== Adh4 (All-trans-retinol dehydrogenase [NAD(+)] ADH4) in Mus musculus ==

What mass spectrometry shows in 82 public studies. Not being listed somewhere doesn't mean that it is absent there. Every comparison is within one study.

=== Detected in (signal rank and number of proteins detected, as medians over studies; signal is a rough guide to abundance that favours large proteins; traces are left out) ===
- liver | no. 1400 of 5100 (75 studies, middle half 1000 to 1700)
- small intestine | no. 1800 of 5200 (1 study)
- hepatocytes | no. 1900 of 5400 (4 studies, 950 to 3100)
- MH22a cells | no. 3600 of 6300 (1 study)

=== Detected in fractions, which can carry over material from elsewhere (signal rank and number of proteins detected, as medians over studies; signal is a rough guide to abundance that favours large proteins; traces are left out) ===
- liver, cytoplasm | no. 1600 of 6600 (1 study)
- liver, nuclear extract | no. 1700 of 6500 (1 study)

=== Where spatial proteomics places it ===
- cytoplasm | liver

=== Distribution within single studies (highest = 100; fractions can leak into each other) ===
- liver 100, brain 11, kidney 9
- liver 100, small intestine 32

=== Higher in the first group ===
- differentiated enterocyte-like state (Wnt inhibition with IWP-2) vs crypt-like state (Wnt stimulation with CHIR99021) — mini-gut organoids grown from mouse Lgr5+ intestinal stem cells in Matrigel — quantified only in differentiated (n=3)
- differentiated (Wnt inhibition, IWP-2) vs crypt-like (Wnt stimulation, CHIR99021) — mini-gut organoids grown in Matrigel from mouse Lgr5+ intestinal stem cells — quantified only in Differentiated (n=3)
- IMT vs vehicle, both on a chow diet — liver tissue of adult male C57BL/6N mice on a chow diet — 1.6× (n=3)
- 4 weeks vs 1 week of age — liver of C57BL/6J mice — quantified only in 4 weeks (n=10)
- hepatocyte Tsc1 knockout with RagA GTP vs wild type — livers of adult female mice after 24 h fasting — 1.4× (n=4)
- p62 S351A knock-in vs p62 wild type, both with hepatocyte Atg7 knockout — cytoplasmic fraction of livers from 3-month-old C57BL/6 mice — 8.5×
- p62 T352A knock-in vs p62 wild type, both with hepatocyte Atg7 knockout — cytoplasmic fraction of livers from 3-month-old C57BL/6 mice — 14×

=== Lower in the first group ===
- DEN-induced tumor vs nontumor tissue of DEN-treated mice — mitochondria isolated from liver of adult C3H/HeJ mice — 3.1× (n=9)
- Apc/Smad4 intestinal cancer cachexia vs wild-type littermates, females — liver of C57BL/6N-background mice — 1.3× (n=2)
- high-fat diet vs normal chow diet — liver of adult male C57BL/6J mice — 1.7× (n=2)
- hepatocyte Tsc1 knockout vs wild type — livers of adult female mice after 24 h fasting — 1.4× (n=4)
- advanced NASH (fibrotic) vs normal — liver of mice — 1.7× (n=8)
- liver-specific Lonp1 knockout vs wild type — liver of mice — 4.9× (n=3)
- hepatocyte-specific Atg7 knockout vs control — cytoplasmic fraction of livers from 3-month-old C57BL/6 mice — 13×
- long-acting glucagon analogue vs vehicle, chow diet — liver of mice — 4.3× (n=4)

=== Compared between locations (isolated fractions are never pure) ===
- kidney vs liver, ZT4 — Mus musculus nuclear extract — quantified only in Liver ZT4 (n=3)
- kidney vs liver, ZT7 — Mus musculus nuclear extract — quantified only in Liver ZT7 (n=3)
- kidney vs liver, ZT10 — Mus musculus nuclear extract — quantified only in Liver ZT10 (n=3)
- liver vs brain — Mus musculus — 9.3× higher (n=2)
- lung vs liver, ZT7 — Mus musculus nuclear extract — quantified only in Liver ZT7 (n=3)
- lung vs liver, ZT10 — Mus musculus nuclear extract — quantified only in Liver ZT10 (n=3)